TG 25:0_18:1_18:2

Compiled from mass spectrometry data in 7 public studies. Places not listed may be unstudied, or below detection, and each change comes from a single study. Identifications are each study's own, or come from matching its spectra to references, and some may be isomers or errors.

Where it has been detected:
• bulb (Allium sativum) [1 study]
• whole body (Haemonchus contortus) [1 study]
• white adipose tissue (Homo sapiens) [1 study]
• adrenal gland (Mus musculus) [1 study]
• brown adipose tissue (Mus musculus) [1 study]
• kidney (Mus musculus) [1 study]
• lung airways (Mus musculus) [1 study]
• adipose tissue (Mus musculus) [1 study]
• perigonadal white adipose tissue (Mus musculus) [1 study]
• blood plasma (Rattus norvegicus) [1 study]
• fruit (Solanum lycopersicum) [1 study]

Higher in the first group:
• after meal vs before meal, control low-fat diet [blood plasma of rats fed a low-fat control diet]: 2.3x (n=10)
• after meal vs before meal, high-fat diet [blood plasma of rats fed a high-fat diet]: 1.6x (n=10)

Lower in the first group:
• high-fat diet vs low-fat control diet, after meal [blood plasma of rats fed a high-fat diet vs blood plasma of rats fed a low-fat control diet]: 1.8x (n=10)
• house dust mite sensitization vs saline, filtered air [microdissected lung airways of adult male BALB/c mice]: 1.8x (n=8)